## Homo sapiens NDUFB1 NADH dehydrogenase [ubiquinone] 1 beta subcomplex subunit 1 [O75438] (entries 1 to 279 of 558)

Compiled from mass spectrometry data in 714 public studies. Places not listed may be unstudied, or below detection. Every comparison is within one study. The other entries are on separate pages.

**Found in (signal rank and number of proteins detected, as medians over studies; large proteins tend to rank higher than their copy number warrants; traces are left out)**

- interventricular septum	rank 240 of 5400 (1 study)
- occipital artery	rank 390 of 4200 (1 study)
- temporal artery	rank 440 of 4200 (1 study)
- left ventricle	rank 500 of 5000 (5 studies, 200 to 1900)
- retina	rank 330 of 2100 (1 study)
- mobilized peripheral blood CD34+ cells	rank 670 of 8300 (1 study)
- jejunal enterocytes	rank 590 of 6200 (1 study)
- temporal cortex	rank 580 of 5300 (1 study)
- stem cell-derived islets	rank 550 of 4700 (1 study)
- leukemic stem/progenitor cells	rank 750 of 7800 (1 study)
- iPSC-derived dopaminergic neurons	rank 790 of 8800 (1 study)
- right atrial appendage	rank 530 of 3900 (1 study)
- NCI-H660 cells	rank 830 of 9500 (1 study)
- duodenum	rank 350 of 1500 (1 study)
- neurons	rank 700 of 5800 (1 study)
- chronic lymphocytic leukemia cells	rank 590 of 4000 (2 studies)
- myocardium	rank 500 of 2800 (1 study)
- SK-N-BE(2)-C cells	rank 640 of 4700 (1 study)
- left ventricle myocardium	rank 500 of 2700 (3 studies, 78 to 1600)
- double-positive cells	rank 760 of 5800 (1 study)
- VL-17A cells	rank 780 of 6100 (1 study)
- type 1 skeletal muscle fibers	rank 440 of 1900 (1 study)
- heart left ventricle	rank 570 of 3100 (5 studies, 230 to 980)
- skeletal muscle fibers	rank 500 of 2300 (6 studies, 180 to 1200)
- jejunal mucosa	rank 870 of 6400 (1 study)
- cardiac microtissue	rank 640 of 3300 (1 study)
- cultured adipocytes	rank 870 of 6000 (1 study)
- IMR-90 cells	rank 990 of 7500 (1 study)
- sensorimotor cortex	rank 650 of 3200 (1 study)
- amniotic fluid cells	rank 600 of 2700 (1 study)
- OV231 cells	rank 970 of 7200 (1 study)
- peripheral blood mononuclear cells	rank 950 of 6300 (3 studies, 850 to 3000)
- OVCAR-3 cells	rank 1100 of 8700 (2 studies, 560 to 1700)
- iPSC-derived cardiomyocytes	rank 980 of 6300 (4 studies, 170 to 1300)
- heart	rank 660 of 2800 (5 studies, 150 to 1400)
- occipital cortex	rank 780 of 3800 (1 study)
- middle temporal gyrus	rank 740 of 3200 (1 study)
- amygdala	rank 560 of 1700 (1 study)
- telencephalic organoids	rank 1000 of 5900 (1 study)
- renal proximal tubular epithelial cells (Homo sapiens with BK polyomavirus)	rank 1100 of 6400 (1 study)
- renal proximal tubular epithelial cells	rank 1100 of 6400 (1 study)
- bile duct	rank 970 of 4600 (1 study)
- soleus muscle	rank 980 of 4700 (2 studies, 520 to 1400)
- left atrium	rank 1000 of 5300 (1 study)
- cardiac endothelial cells	rank 1400 of 8400 (1 study)
- jejunal enteroids	rank 1300 of 6700 (1 study)
- induced neurons	rank 1300 of 7600 (3 studies, 680 to 4700)
- substantia nigra	rank 1100 of 4800 (3 studies, 370 to 1800)
- NT2 cells	rank 1200 of 6100 (2 studies, 1200 to 1300)
- primary hepatocytes	rank 1100 of 4900 (3 studies, 710 to 1400)
- skeletal muscle	rank 770 of 2300 (14 studies, middle half 450 to 890)
- NUGC-4 cells	rank 790 of 2300 (1 study)
- intestine	rank 760 of 2200 (1 study)
- HepaRG cells	rank 770 of 2200 (2 studies, 730 to 820)
- HEK293 Flp-In cells	rank 1500 of 8400 (1 study)
- kidney endothelial cells	rank 1500 of 8500 (1 study)
- LNCaP cells	rank 1400 of 6300 (5 studies, 830 to 2300)
- cerebral cortex	rank 1200 of 4600 (4 studies, 900 to 1700)
- skin organoid epidermis	rank 1500 of 7100 (1 study)
- kidney organoids	rank 1000 of 3500 (1 study)
- prostate tumor orthograft (Homo sapiens with Mus musculus)	rank 960 of 3000 (1 study)
- MFM223 and MDA-MB-231 cells	rank 1500 of 6900 (1 study)
- liver endothelial cells	rank 1700 of 8400 (1 study)
- Huh7 cells	rank 1600 of 7300 (8 studies, middle half 1300 to 2300)
- A375R cells	rank 1400 of 5600 (1 study)
- exocrine pancreas	rank 1400 of 5800 (2 studies, 910 to 1900)
- MDA-MB-415 cells	rank 1200 of 4000 (1 study)
- lung endothelial cells	rank 1700 of 8500 (1 study)
- blood outgrowth endothelial cells	rank 1700 of 8300 (1 study)
- HSC-6 cells	rank 1100 of 3200 (1 study)
- QBI-293 cells	rank 1600 of 7000 (1 study)
- HUVEC	rank 1800 of 8500 (3 studies, 1600 to 3800)
- colon goblet cells	rank 1600 of 6800 (1 study)
- melanoma tumor	rank 1000 of 2700 (1 study)
- muscle-tendon tissue	rank 1100 of 3000 (1 study)
- HCT-15 cells	rank 1500 of 5900 (2 studies, 890 to 2200)
- A2780 cells	rank 1800 of 7600 (2 studies, 1200 to 2300)
- cholangiocytes	rank 1800 of 7500 (1 study)
- aortic endothelial cells	rank 1900 of 8600 (1 study)
- HFE145 cells	rank 990 of 2400 (1 study)
- brain endothelial cells	rank 1900 of 8500 (1 study)
- high-grade glioma	rank 1400 of 4600 (1 study)
- SK-BR-3 cells	rank 1500 of 5600 (3 studies, 1200 to 3200)
- iPSC-derived midbrain progenitor cells	rank 1700 of 6700 (1 study)
- hepatocytes	rank 1200 of 3500 (7 studies, 520 to 1700)
- lung adenocarcinoma cells	rank 1800 of 7100 (2 studies, 1500 to 2000)
- MKN45 cells	rank 1000 of 2400 (1 study)
- H1299 cells	rank 1800 of 7300 (3 studies, 660 to 5100)
- neural progenitor cells	rank 1700 of 6500 (2 studies, 870 to 2500)
- iPSC-derived microglia	rank 1500 of 5000 (2 studies, 1300 to 1700)
- peripheral blood leukocytes	rank 1400 of 4100 (1 study)
- pancreatic islets	rank 1800 of 6900 (1 study)
- CD4+ T cells	rank 1900 of 7700 (3 studies, 1700 to 2300)
- HCC1937 cells	rank 1400 of 4100 (1 study)
- MV4-11 cells	rank 1800 of 6700 (5 studies, 930 to 3300)
- brainstem	rank 1400 of 4000 (1 study)
- colon organoids	rank 1900 of 7500 (1 study)
- MelJuSo cells	rank 1800 of 6700 (1 study)
- Panc-1 cells	rank 1900 of 7800 (3 studies, 940 to 3500)
- neural stem cells	rank 2100 of 8400 (2 studies, 2000 to 2200)
- prefrontal cortex	rank 1600 of 5000 (2 studies, 600 to 2600)
- RPMI-8226 cells	rank 1800 of 6200 (2 studies, 1300 to 2300)
- cerebellum	rank 1300 of 3500 (4 studies, 840 to 1600)
- MEG-01 cells	rank 2000 of 7300 (2 studies, 1800 to 2200)
- right atrium	rank 1700 of 5200 (2 studies, 1200 to 2200)
- hepatocyte spheroids	rank 1300 of 3200 (3 studies, 1200 to 1500)
- frontal cortex	rank 1500 of 3900 (4 studies, 920 to 3600)
- transplanted colon organoids	rank 1600 of 4700 (1 study)
- brain	rank 1600 of 4300 (4 studies, 460 to 2600)
- MCF-7 cells	rank 1900 of 6400 (17 studies, middle half 1200 to 2900)
- KMS-34 cells	rank 1600 of 4700 (1 study)
- kidney tubules	rank 1700 of 5000 (1 study)
- HEK293 cells	rank 2000 of 6800 (27 studies, middle half 1500 to 2500)
- U251 cells	rank 2000 of 6600 (2 studies, 560 to 3400)
- liver sinusoidal endothelial cells	rank 2000 of 6800 (1 study)
- PEO1 cells	rank 1900 of 6300 (1 study)
- H1688 cells	rank 1100 of 2200 (1 study)
- right ventricle myocardium	rank 1300 of 2600 (1 study)
- cerebral organoids	rank 2000 of 6800 (5 studies, 1800 to 3100)
- hepatic stellate cells	rank 2000 of 6400 (1 study)
- HaCaT cells	rank 1900 of 6200 (4 studies, 550 to 4600)
- pancreatic ductal adenocarcinoma xenograft (Homo sapiens with Mus musculus)	rank 1300 of 2800 (1 study)
- iPSC-derived podocytes	rank 1500 of 3400 (1 study)
- HepG2 cells	rank 2100 of 7200 (15 studies, middle half 1400 to 2900)
- left atrial appendage	rank 1200 of 2200 (1 study)
- HEL cells	rank 1900 of 5500 (1 study)
- monocytes	rank 1600 of 3900 (1 study)
- EA.hy926 cells	rank 2200 of 7900 (2 studies, 1900 to 2600)
- T47D cells	rank 1500 of 3700 (4 studies, 1400 to 2300)
- LUHMES cells	rank 1700 of 4700 (2 studies, 1700 to 1800)
- bronchoalveolar lavage fluid	rank 1700 of 4600 (1 study)
- type 2 skeletal muscle fibers	rank 1100 of 1900 (1 study)
- glioblastoma cells	rank 2100 of 6400 (5 studies, 1400 to 3800)
- iPSC-derived macrophages	rank 2100 of 6400 (2 studies, 1100 to 3000)
- patient-derived glioblastoma cells	rank 1700 of 4100 (1 study)
- adrenal medulla	rank 1300 of 2400 (1 study)
- cultured cancer cells	rank 2400 of 8300 (1 study)
- aortic smooth muscle cells	rank 1900 of 5300 (1 study)
- liver	rank 1800 of 4900 (14 studies, middle half 1100 to 2700)
- white matter	rank 1800 of 4700 (2 studies, 1500 to 2200)
- glioblastoma tumor	rank 1500 of 3100 (1 study)
- myotubes	rank 1300 of 2500 (1 study)
- iPSC-derived midbrain dopaminergic neurons	rank 2200 of 6800 (2 studies, 960 to 3400)
- KM12 cells	rank 2200 of 6700 (1 study)
- OCI cells	rank 1400 of 2900 (1 study)
- organotypic epidermis	rank 2200 of 6700 (1 study)
- sperm	rank 1900 of 5000 (3 studies, 940 to 2300)
- pancreas	rank 2100 of 6200 (3 studies, 1800 to 2500)
- MCF10A cells	rank 2100 of 6000 (8 studies, middle half 1100 to 2900)
- HEK293T cells	rank 2200 of 6400 (16 studies, middle half 1600 to 3100)
- cardiac organoids	rank 2000 of 5200 (2 studies, 1500 to 2400)
- H460 cells	rank 1500 of 3000 (1 study)
- paraganglioma	rank 1600 of 3500 (1 study)
- SK-MEL-2 cells	rank 2200 of 6600 (1 study)
- AGS cells	rank 2000 of 5300 (3 studies, 1100 to 2200)
- A549 cells (Homo sapiens with Influenza A virus)	rank 2300 of 6800 (2 studies, 1600 to 2900)
- HT-1080 cells	rank 2500 of 8200 (3 studies, 1300 to 5000)
- neutrophils	rank 1700 of 3800 (2 studies, 1600 to 1800)
- MOLM-13 cells	rank 2100 of 5800 (3 studies, 1500 to 3500)
- pelvis	rank 2000 of 5400 (1 study)
- K562 cells	rank 2100 of 5900 (15 studies, middle half 1600 to 2700)
- CuFi-5 cells	rank 1700 of 3700 (1 study)
- anterior lens capsule	rank 2100 of 5500 (1 study)
- alveolar type 2 epithelial cells	rank 1400 of 2600 (1 study)
- colorectal tumor	rank 2200 of 6100 (3 studies, 1700 to 2200)
- DKFZ-BT40 cells	rank 2100 of 5600 (1 study)
- LS174T cells	rank 1900 of 4700 (2 studies, 1700 to 2200)
- prostate cancer cells	rank 2600 of 8400 (2 studies, 2400 to 2700)
- MD55A3 cells	rank 2500 of 7700 (1 study)
- OV81.2 cells	rank 2400 of 7200 (1 study)
- peripheral blood AML blasts	rank 2100 of 5500 (1 study)
- T-REx-293 cells	rank 2400 of 7100 (2 studies, 1800 to 3000)
- monocyte-derived macrophages	rank 2200 of 5800 (4 studies, 880 to 3100)
- HL-60 cells	rank 2200 of 5700 (3 studies, 2100 to 3900)
- MM.1S cells	rank 2200 of 5600 (6 studies, 1200 to 5600)
- DLD-1 cells	rank 2200 of 5600 (6 studies, 2000 to 3600)
- HBEC3-KT cells	rank 2000 of 4600 (1 study)
- head and neck squamous cell carcinoma tumor	rank 2800 of 9200 (1 study)
- subcutaneous adipose tissue	rank 2000 of 4800 (2 studies, 940 to 3100)
- hippocampus	rank 1900 of 4100 (1 study)
- colon	rank 2000 of 4600 (4 studies, 1200 to 2900)
- skin-derived mast cells	rank 1900 of 4100 (1 study)
- CD4+CCR6+ T cells	rank 2100 of 5000 (1 study)
- SaOS-2 cells	rank 2200 of 5400 (2 studies, 860 to 3500)
- EBC-1 cells	rank 2100 of 5000 (2 studies, 1700 to 2500)
- thyroid gland	rank 1900 of 4100 (2 studies, 1500 to 2300)
- THP-1 cells	rank 2100 of 5100 (9 studies, middle half 1700 to 2600)
- AMO-1 cells	rank 2200 of 5300 (1 study)
- RPE1 cells	rank 1600 of 2900 (1 study)
- T-ALL cells	rank 2600 of 7500 (1 study)
- Huh7 xenograft tumor (Homo sapiens with Mus musculus)	rank 2000 of 4400 (1 study)
- Jurkat cells	rank 2400 of 6200 (11 studies, middle half 1700 to 3500)
- H441 cells	rank 2700 of 7600 (3 studies, 1800 to 3800)
- BT-549 cells	rank 1800 of 3400 (1 study)
- peripheral blood leukemia cells	rank 2300 of 5600 (3 studies, 2200 to 2500)
- BT-474 cells	rank 2700 of 7700 (2 studies, 2100 to 3400)
- Merkel cell carcinoma xenograft tumor (Homo sapiens with Mus musculus)	rank 3200 of 11000 (1 study)
- cortical organoids	rank 2300 of 5500 (2 studies, 1900 to 2700)
- DKFZ-BT66 cells	rank 2300 of 5700 (1 study)
- Ramos cells	rank 2300 of 5400 (2 studies, 1700 to 2900)
- epidermis	rank 1500 of 2400 (2 studies, 1300 to 1800)
- A431 cells	rank 2400 of 6200 (2 studies, 1100 to 3800)
- SCC-25 cells	rank 1800 of 3300 (1 study)
- rectal cancer	rank 2000 of 4000 (1 study)
- T cells	rank 1900 of 3700 (3 studies, 1400 to 2400)
- H4 cells	rank 2300 of 5100 (1 study)
- fibroblasts	rank 2200 of 4700 (3 studies, 1200 to 2200)
- brown adipocytes	rank 1700 of 3100 (1 study)
- ileum	rank 1900 of 3500 (1 study)
- ovarian tumor	rank 2700 of 7300 (3 studies, 1900 to 3800)
- bone marrow mesenchymal stromal cells	rank 2200 of 4800 (2 studies, 1500 to 2900)
- NCI-H2030 cells	rank 2400 of 5600 (2 studies, 1600 to 3100)
- granulosa cells	rank 1900 of 3400 (3 studies, 1600 to 3000)
- germinal vesicle oocytes	rank 2500 of 6000 (1 study)
- umbilical vein endothelial cells	rank 2400 of 5600 (2 studies, 1100 to 3700)
- patient-derived tumoroids	rank 2600 of 6600 (1 study)
- SW480 cells	rank 2800 of 7400 (6 studies, 1200 to 4700)
- premotor cortex	rank 2000 of 3700 (1 study)
- vertebra bone marrow	rank 2400 of 5400 (1 study)
- induced hepatocytes	rank 2500 of 5900 (1 study)
- Huh-7 Lunet cells	rank 1700 of 2700 (1 study)
- SK-OV-3 cells	rank 2100 of 3900 (1 study)
- HMy2.C1R cells	rank 2900 of 7700 (1 study)
- PC-3 cells	rank 2800 of 7200 (6 studies, 1300 to 3200)
- SK-N-BE(2) cells	rank 2700 of 6600 (2 studies, 1600 to 3800)
- H1944 cells	rank 1700 of 2700 (1 study)
- iPSC-derived cardiac cells	rank 2800 of 6800 (1 study)
- induced pluripotent stem cells	rank 3000 of 7700 (10 studies, middle half 1300 to 3900)
- Huh7 cells (Homo sapiens with Severe acute respiratory syndrome coronavirus 2)	rank 2200 of 4200 (1 study)
- colon mucosa	rank 1900 of 3100 (2 studies, 1700 to 2100)
- teratoma	rank 2000 of 3400 (1 study)
- vertebra	rank 2600 of 5700 (1 study)
- olfactory bulb	rank 2000 of 3300 (1 study)
- kidney	rank 2000 of 3200 (5 studies, 1000 to 2900)
- kidney cortex	rank 2400 of 4600 (2 studies, 1300 to 3500)
- embryonic stem cells	rank 2900 of 6900 (3 studies, 660 to 4500)
- BeWo b30 cells	rank 2200 of 4000 (1 study)
- Burkitt lymphoma tumor	rank 2400 of 4900 (1 study)
- colorectal adenoma	rank 2500 of 5200 (2 studies, 1800 to 3200)
- CD8+ T cells	rank 1800 of 2600 (1 study)
- blood	rank 2000 of 3400 (1 study)
- SUM159PT cells	rank 2800 of 6400 (2 studies, 1600 to 4000)
- iPSC-derived astrocytes	rank 2900 of 6900 (2 studies, 2400 to 3400)
- lung	rank 3300 of 8800 (3 studies, 1900 to 4200)
- tonsil	rank 2500 of 5000 (1 study)
- skin	rank 2500 of 5000 (4 studies, 1500 to 3200)
- prostate	rank 2400 of 4700 (2 studies, 1600 to 3300)
- brain microvascular endothelial cells	rank 2700 of 5900 (2 studies, 2400 to 3000)
- RKO cells	rank 3000 of 7300 (3 studies, 2400 to 4300)
- 293T cells	rank 2000 of 3200 (1 study)
- HK-2 cells (Homo sapiens with Severe acute respiratory syndrome coronavirus 2)	rank 2300 of 4300 (1 study)
- exocrine pancreas parenchyma	rank 2700 of 5900 (1 study)
- liver metastasis	rank 3000 of 7000 (1 study)
- PSN1 cells	rank 3400 of 8900 (1 study)
- colorectal cancer organoids	rank 2800 of 6300 (2 studies, 1400 to 4300)
- HCT116 cells	rank 2800 of 6000 (22 studies, middle half 2300 to 3400)
- SK-N-SH cells	rank 2100 of 3300 (1 study)
- SK-N-SH cells (Homo sapiens with Severe acute respiratory syndrome coronavirus 2)	rank 2500 of 4600 (1 study)
- synovial fibroblasts	rank 2800 of 6000 (1 study)
- MOLT-4 cells	rank 2800 of 6100 (1 study)
- kidney tubulointerstitium	rank 3000 of 6800 (1 study)
- IMR-32 cells	rank 2000 of 3200 (1 study)
- HT-29 cells	rank 3300 of 8300 (4 studies, 2500 to 4800)
- N/TERT-1 keratinocytes	rank 3000 of 6900 (1 study)
- craniopharyngioma	rank 2200 of 3600 (1 study)
- C3A cells	rank 2100 of 3400 (1 study)
- esophagus	rank 2800 of 5900 (2 studies, 2400 to 3200)
- A549 cells (Homo sapiens with Severe acute respiratory syndrome coronavirus 2)	rank 2300 of 4100 (2 studies, 2300 to 2400)
- SW1463 cells	rank 3400 of 8600 (1 study)
- A549 cells	rank 3000 of 6400 (19 studies, middle half 2200 to 3900)
- AML cells	rank 2900 of 6000 (3 studies, 1100 to 3600)
- skin fibroblasts	rank 2400 of 4100 (6 studies, 1800 to 4300)
- MDA-MB-231 cells	rank 2900 of 6200 (11 studies, middle half 2300 to 3700)
- blood neutrophils	rank 2200 of 3600 (2 studies, 1900 to 2600)
- WaGa cells (Homo sapiens with Merkel cell polyomavirus)	rank 2400 of 4200 (1 study)
- BT-20 cells	rank 2900 of 6000 (2 studies, 890 to 5000)
- enteroids	rank 3000 of 6300 (1 study)
- A549 cells (Homo sapiens with Human adenovirus C serotype 5)	rank 2800 of 5600 (1 study)
- 22Rv1 cells	rank 2800 of 5600 (6 studies, 270 to 3400)